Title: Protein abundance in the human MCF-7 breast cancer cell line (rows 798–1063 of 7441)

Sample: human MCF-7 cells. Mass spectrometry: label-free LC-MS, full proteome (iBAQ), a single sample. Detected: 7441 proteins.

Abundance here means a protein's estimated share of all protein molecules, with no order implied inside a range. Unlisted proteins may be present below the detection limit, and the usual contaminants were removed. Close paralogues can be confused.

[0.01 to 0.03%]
gene name	protein
ABCF1	ATP-binding cassette sub-family F member 1
ACAA1	3-ketoacyl-CoA thiolase, peroxisomal
ACOT7	Cytosolic acyl coenzyme A thioester hydrolase
ACTN1	Alpha-actinin-1
ADISSP	Adipose-secreted signaling protein
AHNAK	Neuroblast differentiation-associated protein AHNAK
AIMP2	Aminoacyl tRNA synthase complex-interacting multifunctional protein 2
AK1	Adenylate kinase isoenzyme 1
AKR1A1	Aldo-keto reductase family 1 member A1
ALCAM	CD166 antigen
ALDH18A1	Delta-1-pyrroline-5-carboxylate synthase
AP1B1	AP-1 complex subunit beta-1
AP2A1	AP-2 complex subunit alpha-1
AP2M1	AP-2 complex subunit mu
AP2S1	AP-2 complex subunit sigma
ARFGAP2	ADP-ribosylation factor GTPase-activating protein 2
ARHGAP1	Rho GTPase-activating protein 1
ATP1B1	Sodium/potassium-transporting ATPase subunit beta-1
ATP2A2	Sarcoplasmic/endoplasmic reticulum calcium ATPase 2
ATP5MF	ATP synthase F(0) complex subunit f, mitochondrial
ATP6V1A	V-type proton ATPase catalytic subunit A
ATXN2L	Ataxin-2-like protein
BACC1	BPTF-associated chromatin complex component 1
BANF1	Barrier-to-autointegration factor
BCAT2	Branched-chain-amino-acid aminotransferase, mitochondrial
BID	BH3-interacting domain death agonist
BLVRA	Biliverdin reductase A
BUD31	Protein BUD31 homolog
CAD	Multifunctional protein CAD
CARHSP1	Calcium-regulated heat-stable protein 1
CBS	Cystathionine beta-synthase
CCAR2	Cell cycle and apoptosis regulator protein 2
CCDC124	Coiled-coil domain-containing protein 124
CCDC6	Coiled-coil domain-containing protein 6
CD2BP2	CD2 antigen cytoplasmic tail-binding protein 2
CDC37	Hsp90 co-chaperone Cdc37
CDV3	Protein CDV3 homolog
CELF1	CUGBP Elav-like family member 1
CHD4	Chromodomain-helicase-DNA-binding protein 4
CISD2	CDGSH iron-sulfur domain-containing protein 2
CKAP4	Cytoskeleton-associated protein 4
CLIC4	Chloride intracellular channel protein 4
COASY	Bifunctional coenzyme A synthase
COPS2	COP9 signalosome complex subunit 2
COPS4	COP9 signalosome complex subunit 4
COPS6	COP9 signalosome complex subunit 6
CORO1C	Coronin-1C
COX6B1	Cytochrome c oxidase subunit 6B1
CPNE1	Copine-1
CSNK2A1	Casein kinase II subunit alpha
CSNK2B	Casein kinase II subunit beta
CSTF2	Cleavage stimulation factor subunit 2
CYB5R3	NADH-cytochrome b5 reductase 3
DBNL	Drebrin-like protein
DCTPP1	dCTP pyrophosphatase 1
DDAH2	Putative hydrolase DDAH2
DDX18	ATP-dependent RNA helicase DDX18
DDX21	Nucleolar RNA helicase 2
DDX23	Probable ATP-dependent RNA helicase DDX23
DDX3X	ATP-dependent RNA helicase DDX3X
DENR	Density-regulated protein
DERL1	Derlin-1
DHFR	Dihydrofolate reductase
DIAPH1	Protein diaphanous homolog 1
DLST	Dihydrolipoyllysine-residue succinyltransferase component of 2-oxoglutarate dehydrogenase complex, mitochondrial
DNAJA1	DnaJ homolog subfamily A member 1
DNAJB1	DnaJ homolog subfamily B member 1
DNAJC7	DnaJ homolog subfamily C member 7
DPM1	Dolichol-phosphate mannosyltransferase subunit 1
DYNC1LI1	Cytoplasmic dynein 1 light intermediate chain 1
DYNLL1	Dynein light chain 1, cytoplasmic
EIF2B1	Translation initiation factor eIF2B subunit alpha
EIF2S2	Eukaryotic translation initiation factor 2 subunit 2
EIF4G1	Eukaryotic translation initiation factor 4 gamma 1
ELOC	Elongin-C
EMD	Emerin
ERO1A	ERO1-like protein alpha
ESYT1	Extended synaptotagmin-1
EWSR1	RNA-binding protein EWS
EXOSC6	Exosome complex component MTR3
FARSB	Phenylalanine--tRNA ligase beta subunit
FLYWCH2	FLYWCH family member 2
FMC1	Protein FMC1 homolog
FUBP3	Far upstream element-binding protein 3
GALK1	Galactokinase
GCN1	Stalled ribosome sensor GCN1
GDI1	Rab GDP dissociation inhibitor alpha
GFPT1	Glutamine--fructose-6-phosphate aminotransferase [isomerizing] 1
GGCT	Gamma-glutamylcyclotransferase
GGH	Gamma-glutamyl hydrolase
GLRX5	Glutaredoxin-related protein 5, mitochondrial
GNAI2	Guanine nucleotide-binding protein G(i) subunit alpha-2
GPS1	COP9 signalosome complex subunit 1
GRB2	Growth factor receptor-bound protein 2
GSS	Glutathione synthetase
GSTK1	Glutathione S-transferase kappa 1
HCFC1	Host cell factor 1
HDHD5	Haloacid dehalogenase-like hydrolase domain-containing 5
HDLBP	Vigilin
HIKESHI	Protein Hikeshi
HNRNPA3	Heterogeneous nuclear ribonucleoprotein A3
HPRT1	Hypoxanthine-guanine phosphoribosyltransferase
HSF1	Heat shock factor protein 1
HYOU1	Hypoxia up-regulated protein 1
IDH3A	Isocitrate dehydrogenase [NAD] subunit alpha, mitochondrial
IDI1	Isopentenyl-diphosphate Delta-isomerase 1
IPO4	Importin-4
IPO7	Importin-7
IST1	IST1 homolog
ISYNA1	Inositol-3-phosphate synthase 1
ITGB1	Integrin beta-1
KIF5B	Kinesin-1 heavy chain
KTN1	Kinectin
LGALS3BP	Galectin-3-binding protein
LMAN1	Protein ERGIC-53
LMNB1	Lamin-B1
LONP1	Lon protease homolog, mitochondrial
LSM7	U6 snRNA-associated Sm-like protein LSm7
LSM8	U6 snRNA-associated Sm-like protein LSm8
LYAR	Cell growth-regulating nucleolar protein
LYRM4	LYR motif-containing protein 4
MANF	Mesencephalic astrocyte-derived neurotrophic factor
MAP2K2	Dual specificity mitogen-activated protein kinase kinase 2
MAPK3	Mitogen-activated protein kinase 3
MARS1	Methionine--tRNA ligase, cytoplasmic
MCTS1	Malignant T-cell-amplified sequence 1
MDK	Midkine
MESD	LRP chaperone MESD
MMAB	Corrinoid adenosyltransferase MMAB
MRPL14	Large ribosomal subunit protein uL14m
MRPL48	Large ribosomal subunit protein mL48
MRPL57	Large ribosomal subunit protein mL63
MRPS23	Small ribosomal subunit protein mS23
MRPS25	Small ribosomal subunit protein mS25
MSH2	DNA mismatch repair protein Msh2
MTA2	Metastasis-associated protein MTA2
MTDH	Protein LYRIC
MYDGF	Myeloid-derived growth factor
MYL12A/MYL12B/MYL9	Myosin regulatory light chain 12A
MYO1C	Unconventional myosin-Ic
NAA10	N-alpha-acetyltransferase 10
NAPA	Alpha-soluble NSF attachment protein
NAPG	Gamma-soluble NSF attachment protein
NDRG1	Protein NDRG1
NDUFS3	NADH dehydrogenase [ubiquinone] iron-sulfur protein 3, mitochondrial
NEDD8	Ubiquitin-like protein NEDD8
NIBAN2	Protein Niban 2
NLN	Neurolysin, mitochondrial
NOP10	H/ACA ribonucleoprotein complex subunit 3
NRBP1	Nuclear receptor-binding protein
NSF	Vesicle-fusing ATPase
NSUN2	RNA cytosine C(5)-methyltransferase NSUN2
NUDCD1	NudC domain-containing protein 1
OLA1	Obg-like ATPase 1
OTUB1	Ubiquitin thioesterase OTUB1
PAK4	Serine/threonine-protein kinase PAK 4
PBDC1	Protein PBDC1
PCNP	PEST proteolytic signal-containing nuclear protein
PCYT2	Ethanolamine-phosphate cytidylyltransferase
PDCD10	Programmed cell death protein 10
PDHB	Pyruvate dehydrogenase E1 component subunit beta, mitochondrial
PFAS	Phosphoribosylformylglycinamidine synthase
PFDN4	Prefoldin subunit 4
PGP	Glycerol-3-phosphate phosphatase
POR	NADPH--cytochrome P450 reductase
PPIH	Peptidyl-prolyl cis-trans isomerase H
PPIL1	Peptidyl-prolyl cis-trans isomerase-like 1
PPME1	Protein phosphatase methylesterase 1
PPT1	Palmitoyl-protein thioesterase 1
PQBP1	Polyglutamine-binding protein 1
PRMT5	Protein arginine N-methyltransferase 5
PRPF4	U4/U6 small nuclear ribonucleoprotein Prp4
PRPF8	Pre-mRNA-processing-splicing factor 8
PRPS2	Ribose-phosphate pyrophosphokinase 2
PSIP1	PC4 and SFRS1-interacting protein
PSMB3	Proteasome subunit beta type-3
PSMC3	26S proteasome regulatory subunit 6A
PSMC4	26S proteasome regulatory subunit 6B
PSMC5	26S proteasome regulatory subunit 8
PSMD1	26S proteasome non-ATPase regulatory subunit 1
PSMD10	26S proteasome non-ATPase regulatory subunit 10
PSMD12	26S proteasome non-ATPase regulatory subunit 12
PSMD5	26S proteasome non-ATPase regulatory subunit 5
PTBP3	Polypyrimidine tract-binding protein 3
PURA	Transcriptional activator protein Pur-alpha
PYCR3	Pyrroline-5-carboxylate reductase 3
QARS1	Glutamine--tRNA ligase
RAB35	Ras-related protein Rab-35
RAB39A	Ras-related protein Rab-39A
RAB8A	Ras-related protein Rab-8A
RAE1	mRNA export factor RAE1
RBBP4	Histone-binding protein RBBP4
RBM12	RNA-binding protein 12
RBM4	RNA-binding protein 4
RBM8A	RNA-binding protein 8A
RBMX	RNA-binding motif protein, X chromosome
RCN1	Reticulocalbin-1
RECQL	ATP-dependent DNA helicase Q1
RFC4	Replication factor C subunit 4
RNH1	Ribonuclease inhibitor
RNPEP	Aminopeptidase B
RPA3	Replication protein A 14 kDa subunit
RRM1	Ribonucleoside-diphosphate reductase large subunit
RTRAF	RNA transcription, translation and transport factor protein
SARS1	Serine--tRNA ligase, cytoplasmic
SART1	U4/U6.U5 tri-snRNP-associated protein 1
SART3	Spliceosome associated factor 3, U4/U6 recycling protein
SBDS	Ribosome maturation protein SBDS
SCAMP3	Secretory carrier-associated membrane protein 3
SCIN	Scinderin
SCRN1	Secernin-1
SDHB	Succinate dehydrogenase [ubiquinone] iron-sulfur subunit, mitochondrial
SEC31A	Protein transport protein Sec31A
SIT1	Signaling threshold-regulating transmembrane adapter 1
SLC25A11	Mitochondrial 2-oxoglutarate/malate carrier protein
SLC25A21	Mitochondrial 2-oxodicarboxylate carrier
SMARCC2	SWI/SNF complex subunit SMARCC2
SMC3	Structural maintenance of chromosomes protein 3
SMS	Spermine synthase
SNRNP27	U4/U6.U5 small nuclear ribonucleoprotein 27 kDa protein
SNRPG/SNRPGP15	Small nuclear ribonucleoprotein G
SNX1	Sorting nexin-1
SPCS3	Signal peptidase complex subunit 3
SPR	Sepiapterin reductase
SRP68	Signal recognition particle subunit SRP68
SRPRB	Signal recognition particle receptor subunit beta
STX4	Syntaxin-4
SUCLG2	Succinate--CoA ligase [GDP-forming] subunit beta, mitochondrial
SULT2B1	Sulfotransferase 2B1
SUMO3	Small ubiquitin-related modifier 3
TACSTD2	Tumor-associated calcium signal transducer 2
THUMPD1	THUMP domain-containing protein 1
TIMM13	Mitochondrial import inner membrane translocase subunit Tim13
TK1	Thymidine kinase, cytosolic
TKFC	Triokinase/FMN cyclase
TMCO1	Calcium load-activated calcium channel
TMED9	Transmembrane emp24 domain-containing protein 9
TMOD3	Tropomodulin-3
TP53RK	EKC/KEOPS complex subunit TP53RK
TRIM25	E3 ubiquitin/ISG15 ligase TRIM25
TRIP6	Thyroid receptor-interacting protein 6
TSFM	Elongation factor Ts, mitochondrial
UBA2	SUMO-activating enzyme subunit 2
UBAP2L	Ubiquitin-associated protein 2-like
UBE2V2	Ubiquitin-conjugating enzyme E2 variant 2
UBFD1	Ubiquitin domain-containing protein UBFD1
UBQLN4	Ubiquilin-4
UBTF	Nucleolar transcription factor 1
UCHL1	Ubiquitin carboxyl-terminal hydrolase isozyme L1
UGDH	UDP-glucose 6-dehydrogenase
UGP2	UTP--glucose-1-phosphate uridylyltransferase
UMPS	Uridine 5'-monophosphate synthase
UNC45A	Protein unc-45 homolog A
UPF1	Regulator of nonsense transcripts 1
UQCRC2	Cytochrome b-c1 complex subunit 2, mitochondrial
USP8	Ubiquitin carboxyl-terminal hydrolase 8
VASP	Vasodilator-stimulated phosphoprotein
VAT1	Synaptic vesicle membrane protein VAT-1 homolog
VBP1	Prefoldin subunit 3
VDAC1	Non-selective voltage-gated ion channel VDAC1
VDAC2	Non-selective voltage-gated ion channel VDAC2
VMA21	Vacuolar ATPase assembly integral membrane protein VMA21
XPO7	Exportin-7
XPOT	Exportin-T
YIPF5	Protein YIPF5
YY1	Transcriptional repressor protein YY1